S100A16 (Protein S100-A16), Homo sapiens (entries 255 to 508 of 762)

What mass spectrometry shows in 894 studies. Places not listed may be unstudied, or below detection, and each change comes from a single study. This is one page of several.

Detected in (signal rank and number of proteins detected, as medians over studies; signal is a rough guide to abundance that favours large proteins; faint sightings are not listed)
distal colon | no. 790 of 1600 (1 study)
craniopharyngioma | no. 1200 of 3600 (1 study)
mitral valve | no. 1100 of 3000 (1 study)
colon mucosa | no. 1300 of 3700 (4 studies, 630 to 1400)
ECRF24 cells | no. 1200 of 3300 (1 study)
dental pulp stem cells | no. 1400 of 4400 (1 study)
small airway | no. 1100 of 2600 (1 study)
iPSC-derived astrocytes (Homo sapiens with JC polyomavirus) | no. 1800 of 7600 (1 study)
subcutaneous adipose tissue | no. 1200 of 3100 (4 studies, 840 to 1300)
MDA-MB-231 cells | no. 1400 of 4300 (38 studies, middle half 800 to 2200)
ERα-CALUX cells | no. 1400 of 4700 (1 study)
renal proximal tubular epithelial cells | no. 1800 of 7500 (1 study)
colon submucosa/wall | no. 1200 of 3000 (1 study)
MIA PaCa-2 cells | no. 1500 of 5000 (6 studies, 820 to 3600)
glioma stem cells | no. 1800 of 7000 (3 studies, 650 to 2200)
urothelial tumoroids | no. 1300 of 3800 (1 study)
786-O cells | no. 870 of 1600 (1 study)
Huh7 cells (Homo sapiens with Severe acute respiratory syndrome coronavirus 2) | no. 1400 of 4200 (1 study)
ascending colon | no. 1000 of 2300 (1 study)
cancer cell lines | no. 1800 of 6600 (1 study)
lung | no. 1400 of 4400 (6 studies, 1100 to 2900)
urothelial tumor cells | no. 1300 of 3700 (1 study)
epithelium overlying fibroblastic foci | no. 1100 of 2500 (1 study)
meningioma | no. 710 of 1100 (1 study)
A549 cells (Homo sapiens with Human adenovirus C serotype 5) | no. 1600 of 5600 (1 study)
SUM159PT cells | no. 1600 of 5600 (5 studies, 660 to 3300)
Calu-3 cells (Homo sapiens with Severe acute respiratory syndrome coronavirus 2) | no. 1900 of 7400 (4 studies, 1300 to 2600)
glomerulus | no. 890 of 1600 (4 studies, 190 to 2300)
MCF7 and T47D cells | no. 1900 of 7400 (1 study)
OE19 cells | no. 1300 of 3200 (1 study)
articular chondrocytes | no. 1400 of 4000 (2 studies, 280 to 2500)
renal proximal tubular epithelial cells (Homo sapiens with BK polyomavirus) | no. 1900 of 7500 (1 study)
left atrium | no. 1600 of 5300 (1 study)
A1847 cells | no. 1500 of 4400 (1 study)
intrahepatic cholangiocarcinoma cell lines | no. 1200 of 2700 (1 study)
infrarenal aorta | no. 1100 of 2300 (1 study)
HCT-15 cells | no. 1700 of 5900 (2 studies, 740 to 2700)
SW1463 cells | no. 2100 of 8600 (1 study)
retina | no. 1000 of 2100 (1 study)
K029A cells | no. 1800 of 6300 (1 study)
MCF7-TR cells | no. 1300 of 3100 (1 study)
H1792 cells | no. 1200 of 2900 (1 study)
glioblastoma stem cells | no. 1300 of 3400 (1 study)
mesenchymal stem cells | no. 1800 of 6300 (3 studies, 790 to 3500)
exocrine pancreas parenchyma | no. 1200 of 2500 (1 study)
prostate cancer cells | no. 1600 of 4500 (2 studies, 1100 to 2000)
colorectal tumor | no. 1500 of 4000 (5 studies, 1000 to 1800)
astrocytes | no. 1500 of 4000 (3 studies, 1100 to 3300)
Calu-3 cells | no. 2000 of 7400 (2 studies, 1500 to 2600)
carotid atherosclerotic plaque | no. 1300 of 3000 (2 studies, 1000 to 1600)
HepaRG cells | no. 1200 of 2400 (1 study)
visceral adipose tissue | no. 1100 of 2300 (3 studies, 1000 to 1300)
thyroid | no. 1000 of 1900 (1 study)
RD cells | no. 2100 of 7700 (2 studies, 1600 to 2600)
SK-HEP-1 cells | no. 1500 of 3600 (1 study)
LX-2 cells | no. 2100 of 7300 (2 studies, 1800 to 2300)
HPNE cells | no. 1700 of 4900 (1 study)
PANC-1 cells | no. 2000 of 6600 (5 studies, 670 to 4500)
fibroblastic foci | no. 1300 of 2700 (1 study)
tear fluid | no. 1300 of 3000 (5 studies, 450 to 2200)
iPSC-derived cardiomyocytes | no. 2000 of 6400 (4 studies, 1300 to 7600)
Caco-2 cells | no. 1800 of 5200 (5 studies, 900 to 2500)
breast | no. 1600 of 4200 (4 studies, 1300 to 3800)
right atrium | no. 1800 of 5200 (2 studies, 1700 to 1900)
gingival fibroblasts (Homo sapiens with Human alphaherpesvirus 1) | no. 1800 of 5200 (1 study)
BeWo b30 cells | no. 1600 of 4000 (1 study)
U251 cells | no. 1700 of 4500 (2 studies, 1100 to 2200)
cerebellar cortex | no. 970 of 1500 (1 study)
hTERT RPE-1 cells | no. 2100 of 7100 (3 studies, 640 to 2400)
SW480 and SW620 cells | no. 1500 of 3700 (1 study)
GP2d cells | no. 2000 of 6200 (1 study)
iPSC-derived endothelial cells | no. 2100 of 6700 (1 study)
trophoblast stem cells | no. 1800 of 5200 (2 studies, 870 to 2800)
U2OS cells | no. 2000 of 6400 (15 studies, middle half 1200 to 3400)
carotid artery | no. 1200 of 2200 (1 study)
MelJuSo cells | no. 1800 of 5000 (2 studies, 760 to 2900)
stem cell-derived cardiomyocyte aggregates | no. 1600 of 4000 (1 study)
cancer-associated fibroblasts | no. 2100 of 6700 (2 studies, 780 to 3400)
iPSC-derived astrocytes | no. 2100 of 6900 (3 studies, 1700 to 3400)
anterior lens capsule | no. 1900 of 5500 (1 study)
SK-N-BE(2) cells | no. 2000 of 6000 (1 study)
hESC-derived organoids | no. 2200 of 7200 (1 study)
pheochromocytoma cells | no. 1600 of 3600 (1 study)
femoral artery | no. 1600 of 3600 (1 study)
glioblastoma cells | no. 2200 of 6800 (4 studies, 1400 to 3600)
OECM-1 cells | no. 2200 of 6700 (1 study)
breast tumor | no. 1500 of 3100 (4 studies, 610 to 3100)
JHOC-5 cells | no. 2200 of 6900 (2 studies, 860 to 3600)
H226 cells | no. 1500 of 3100 (1 study)
ACH-3P cells | no. 1400 of 2600 (1 study)
metastatic tumor | no. 1200 of 2100 (1 study)
hepatocyte spheroids | no. 1500 of 3200 (3 studies, 830 to 2100)
hTERT-BJ-5ta fibroblasts | no. 1300 of 2300 (1 study)
kidney organoids | no. 1600 of 3500 (1 study)
bone marrow stromal cells | no. 1500 of 2800 (2 studies, 340 to 2600)
pancreas | no. 2200 of 6300 (2 studies, 1500 to 2800)
SW620 cells | no. 2300 of 6700 (4 studies, 1100 to 3500)
Caco-2 cells (Homo sapiens with Severe acute respiratory syndrome coronavirus 2) | no. 2200 of 6100 (2 studies, 1900 to 2500)
WPMY-1 cells | no. 1600 of 3100 (1 study)
SU-DIPGXIII cells | no. 1400 of 2600 (1 study)
bronchoalveolar lavage fluid | no. 1200 of 1800 (1 study)
PNT1A cells | no. 2100 of 5300 (1 study)
A549 cells | no. 2300 of 6400 (23 studies, middle half 1100 to 2900)
myospheres | no. 1400 of 2500 (1 study)
muscle-tendon tissue | no. 1600 of 3000 (1 study)
foreskin fibroblasts | no. 1600 of 3000 (3 studies, 320 to 2800)
mammary epithelial and breast cancer cell lines | no. 1900 of 4300 (1 study)
ABC-1 cells | no. 1700 of 3300 (1 study)
high-grade glioma | no. 2000 of 4600 (1 study)
bladder cancer cell lines | no. 2000 of 4900 (1 study)
Huh7 cells | no. 2500 of 7300 (8 studies, middle half 1600 to 4200)
HFFF2 cells | no. 2400 of 6700 (1 study)
middle temporal gyrus | no. 1700 of 3200 (1 study)
HaCaT cells (Homo sapiens with Human alphaherpesvirus 1) | no. 2300 of 5800 (1 study)
UM-UC-3 cells | no. 1900 of 4100 (2 studies, 1800 to 2000)
HBLAK cells | no. 1500 of 2400 (1 study)
TIG-3 cells | no. 2400 of 6700 (1 study)
BT-20 cells | no. 2300 of 6000 (2 studies, 1500 to 3200)
MDA-MB-231-LM2 cells | no. 2200 of 5600 (1 study)
NLF cells | no. 1800 of 3600 (1 study)
WaGa cells (Homo sapiens with Merkel cell polyomavirus) | no. 1900 of 4000 (1 study)
bone marrow mesenchymal stem cells | no. 2000 of 4400 (2 studies, 130 to 3900)
rectal cancer | no. 1900 of 4000 (1 study)
3D bone model | no. 1800 of 3300 (1 study)
placental villi | no. 1800 of 3200 (1 study)
SW1990 cells | no. 2600 of 7000 (1 study)
SNU-C5 cells (Homo sapiens with Escherichia coli) | no. 3000 of 9100 (1 study)
myocardium | no. 2400 of 6000 (1 study)
left ventricle | no. 2200 of 5000 (5 studies, 1700 to 2600)
brain | no. 2100 of 4700 (3 studies, 1400 to 2100)
HFE145 cells | no. 1500 of 2400 (1 study)
fibroblasts (Homo sapiens with human cytomegalovirus) | no. 2500 of 6600 (1 study)
placental villi (Homo sapiens with Zika virus) | no. 1800 of 3200 (1 study)
oral squamous cell carcinoma | no. 2100 of 4600 (1 study)
thyroid gland | no. 2000 of 4100 (2 studies, 1600 to 2400)
H441 cells | no. 2700 of 7600 (3 studies, 360 to 3000)
THP-1 macrophages | no. 2000 of 4000 (2 studies, 1600 to 2300)
SGBS preadipocytes | no. 1600 of 2600 (1 study)
interventricular septum | no. 2300 of 5400 (1 study)
skeletal muscle | no. 1700 of 2700 (5 studies, 660 to 2700)
LPS141 cells | no. 2600 of 6600 (1 study)
Merkel cell carcinoma xenograft tumor (Homo sapiens with Mus musculus) | no. 3300 of 11000 (1 study)
cardiac fibroblasts | no. 1800 of 3200 (2 studies, 1300 to 2400)
breast cell lines | no. 1600 of 2300 (1 study)
heart left ventricle | no. 2400 of 5500 (3 studies, 1100 to 2700)
T47D cells | no. 2300 of 4800 (7 studies, 700 to 4100)
HepG2 cells | no. 2800 of 7300 (10 studies, middle half 2200 to 3300)
pericytes (Homo sapiens with Severe acute respiratory syndrome coronavirus 2) | no. 2700 of 6500 (1 study)
SW480 cells | no. 2800 of 6900 (7 studies, 520 to 3700)
placenta barrier model | no. 2800 of 7000 (1 study)
HFFF-TERT fibroblasts (Homo sapiens with human cytomegalovirus) | no. 2500 of 5800 (1 study)
SNU-C5 cells | no. 3000 of 8000 (1 study)
sensorimotor cortex | no. 1900 of 3200 (1 study)
AC16 cells (Homo sapiens with Severe acute respiratory syndrome coronavirus 2) | no. 2200 of 4400 (1 study)
dorsolateral prefrontal cortex | no. 1800 of 2800 (1 study)
Hep3B2.1-7 cells | no. 2800 of 6600 (1 study)
testis | no. 2100 of 3900 (2 studies, 1300 to 2900)
pericytes (Homo sapiens with Human immunodeficiency virus 1 with Severe acute respiratory syndrome coronavirus 2) | no. 2800 of 6500 (1 study)
mammary xenograft tumor (Homo sapiens with Mus musculus) | no. 3100 of 8100 (1 study)
cultured cancer cells | no. 3100 of 8300 (1 study)
cortical organoids | no. 2400 of 4900 (1 study)
melanoma | no. 2700 of 6100 (2 studies, 1400 to 4000)
valve interstitial cells | no. 3000 of 7600 (1 study)
CaOV3 cells | no. 2500 of 5000 (1 study)
metastatic pancreatic ductal adenocarcinoma tumor | no. 2900 of 7000 (1 study)
pericytes | no. 2800 of 6500 (1 study)
liver metastasis | no. 3000 of 7000 (1 study)
Purkinje cells | no. 2100 of 3400 (1 study)
KURAMOCHI cells | no. 2500 of 5100 (1 study)
SU.86.86 cells | no. 3200 of 7900 (1 study)
NCI-H1568 cells | no. 3000 of 7200 (1 study)
liver | no. 2500 of 4900 (11 studies, middle half 2000 to 2900)
cardiac microtissue | no. 2100 of 3300 (1 study)
cerebellum | no. 2200 of 3500 (4 studies, 2000 to 2600)
cardiac organoids | no. 2700 of 5200 (2 studies)
hippocampus | no. 2400 of 4100 (1 study)
urinary bladder | no. 2500 of 4600 (1 study)
cervical squamous cell carcinoma cells | no. 3000 of 6300 (1 study)
A549-hACE2 cells | no. 3100 of 6700 (1 study)
HFFF-TERT fibroblasts | no. 3000 of 6400 (2 studies, 2100 to 3900)
liver spheroids | no. 2900 of 5900 (1 study)
ARPE-19 cells | no. 3400 of 8300 (1 study)
HK-2 cells (Homo sapiens with Severe acute respiratory syndrome coronavirus 2) | no. 2500 of 4300 (1 study)
right atrial appendage | no. 2400 of 3900 (1 study)
H4 cells | no. 2800 of 5100 (1 study)
GAMG cells | no. 3300 of 7400 (1 study)
KM12C cells | no. 3200 of 6800 (1 study)
substantia nigra | no. 2800 of 5200 (1 study)
HFFF-TERT fibroblasts (Homo sapiens with Vaccinia virus) | no. 3200 of 6500 (2 studies, 2200 to 4100)
soleus muscle | no. 3000 of 5800 (1 study)
cerebral cortex | no. 3000 of 5500 (2 studies, 2900 to 3000)
premotor cortex | no. 2400 of 3700 (1 study)
SK-MEL-2 cells | no. 3300 of 6600 (1 study)
H1299 cells | no. 3500 of 7500 (2 studies, 3000 to 4000)
kidney cortex | no. 3200 of 6200 (1 study)
synovial membrane | no. 3400 of 7000 (1 study)
IMR-90 cells | no. 3500 of 7500 (1 study)
NCI-H292 cells | no. 3200 of 6000 (1 study)
A549-hACE2 cells (Homo sapiens with Severe acute respiratory syndrome coronavirus 2) | no. 3400 of 6700 (1 study)
hepatocytes | no. 2800 of 4500 (3 studies, 1600 to 3000)
astrocytes (Homo sapiens with Severe acute respiratory syndrome coronavirus 2) | no. 3200 of 5600 (1 study)
MRC-5 cells | no. 2900 of 4700 (2 studies, 1900 to 3900)
brainstem | no. 2700 of 4000 (1 study)
astrocytes (Homo sapiens with Human immunodeficiency virus 1 with Severe acute respiratory syndrome coronavirus 2) | no. 3200 of 5600 (1 study)
HFFF2 cells (Homo sapiens with Human betaherpesvirus 5) | no. 3500 of 6800 (1 study)
cultured breast cell line | no. 3600 of 6900 (1 study)
ES-2 cells | no. 3000 of 4800 (1 study)
colorectal adenoma | no. 3400 of 6300 (2 studies, 2600 to 4200)
cerebral organoids | no. 3600 of 6900 (2 studies, 2700 to 4600)
1BR3-hTERT cells | no. 3700 of 7400 (1 study)
DAOY cells | no. 3400 of 5900 (2 studies, 2300 to 4500)
retinal pigment epithelium | no. 3700 of 7100 (1 study)
SET-2 cells | no. 3400 of 5900 (1 study)
RH36 cells | no. 2900 of 4300 (1 study)
sperm | no. 3700 of 6800 (2 studies, 2000 to 5300)
A-498 cells | no. 3300 of 5300 (2 studies, 2200 to 4300)
primary hepatocytes | no. 3200 of 4900 (3 studies, 980 to 3300)
white matter | no. 3300 of 5200 (2 studies, 2000 to 4600)
SK-MEL-28 cells | no. 4900 of 11000 (1 study)
ovarian clear cell carcinoma cells | no. 3700 of 6100 (1 study)
SNU-423 cells | no. 3800 of 6600 (1 study)
A549 cells (Homo sapiens with Simian adenovirus Y25 with Severe acute respiratory syndrome coronavirus 2) | no. 3800 of 6400 (1 study)
fibroblasts | no. 3900 of 6800 (5 studies, 760 to 4200)
OVSAHO cells | no. 3400 of 5000 (1 study)
GSC456 glioblastoma stem cells | no. 4000 of 7000 (1 study)
LM2 cells | no. 4200 of 7400 (1 study)
Hs 578T cells | no. 3600 of 5600 (2 studies, 3600 to 3700)
HFFF-TERT fibroblasts (Homo sapiens with Human betaherpesvirus 5) | no. 3800 of 6200 (1 study)
induced pluripotent stem cells | no. 4300 of 7800 (5 studies, 520 to 5600)
pancreatic neuroendocrine neoplasm | no. 4100 of 7000 (1 study)
MRC-5 cells (Homo sapiens with Simian adenovirus Y25 with Severe acute respiratory syndrome coronavirus 2) | no. 3900 of 5900 (1 study)
osteoblasts | no. 4300 of 7100 (1 study)
fibroblasts (Homo sapiens with Murine respirovirus) | no. 4400 of 7300 (1 study)
embryoid bodies | no. 4900 of 9000 (1 study)
iPSC-derived cardiac cells | no. 4300 of 6800 (1 study)
KM12L4a cells | no. 3900 of 5600 (1 study)
fibroblasts (Homo sapiens with Human betaherpesvirus 5) | no. 4300 of 6900 (1 study)
HEK293 cells | no. 4800 of 8200 (2 studies, 2300 to 7200)
kidney tubulointerstitium | no. 4300 of 6800 (1 study)
mesangial cells | no. 4400 of 6800 (1 study)
iPSC-derived retinal pigment epithelium | no. 4800 of 7600 (1 study)
embryonic stem cells | no. 5300 of 9000 (1 study)
WM239A cells | no. 4800 of 7100 (1 study)
exocrine pancreas | no. 4700 of 6700 (1 study)
Jurkat cells | no. 5000 of 7500 (1 study)
prefrontal cortex | no. 5900 of 8500 (1 study)
iPSC-derived macrophages | no. 6300 of 9100 (1 study)

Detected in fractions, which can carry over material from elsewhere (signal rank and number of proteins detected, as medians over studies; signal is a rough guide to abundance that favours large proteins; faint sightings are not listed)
MCF10A cells, extracellular vesicles | no. 19 of 1300 (2 studies)
HUVEC, extracellular vesicles (Homo sapiens with Zika virus) | no. 50 of 660 (1 study)
N/TERT keratinocytes, cell surface | no. 110 of 2800 (1 study)
iPSC-derived astrocytes, extracellular vesicles | no. 200 of 3600 (1 study)
iPSC-derived astrocytes, extracellular vesicles (Homo sapiens with JC polyomavirus) | no. 240 of 3600 (1 study)
MCF7 cells, extracellular vesicles | no. 160 of 1500 (4 studies, 53 to 540)
SW480 cells, culture medium | no. 310 of 5100 (1 study)